Title: Drosophila melanogaster vnc N-terminal amino-acid N(alpha)-acetyltransferase NatA

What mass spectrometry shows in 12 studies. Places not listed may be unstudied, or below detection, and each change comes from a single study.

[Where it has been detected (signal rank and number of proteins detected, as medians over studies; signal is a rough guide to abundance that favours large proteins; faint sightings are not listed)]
• testis  rank 820 of 5700 (1 study)
• larva  rank 1200 of 5100 (2 studies, 950 to 1500)
• S2 cells  rank 660 of 1400 (1 study)
• S2 cells (Drosophila melanogaster with Cricket paralysis virus)  rank 670 of 1400 (1 study)
• prepupa  rank 1800 of 6900 (1 study)
• whole body  rank 1500 of 3100 (3 studies, 1100 to 2400)
• S2R+ cells  rank 1800 of 4200 (1 study)
• midgut  rank 1500 of 2400 (1 study)
• head  rank 2500 of 5800 (2 studies, 2300 to 2700)

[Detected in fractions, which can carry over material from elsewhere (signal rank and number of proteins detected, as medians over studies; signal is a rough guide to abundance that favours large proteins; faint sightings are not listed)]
• L2-4 cells, chromatin  rank 230 of 3400 (1 study)
• L2-4 cells, soluble nuclear extract  rank 320 of 3800 (1 study)
• L2-4 cells, membranes  rank 660 of 3900 (1 study)
• L2-4 cells, cytoplasm  rank 630 of 3300 (1 study)
• L2-4 cells, final pellet  rank 870 of 3300 (1 study)

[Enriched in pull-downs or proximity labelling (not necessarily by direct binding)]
• hangover-GFP anti-GFP IP vs untagged control anti-GFP IP, in nuclear extracts of Drosophila S2 cells: 4-fold (n=3)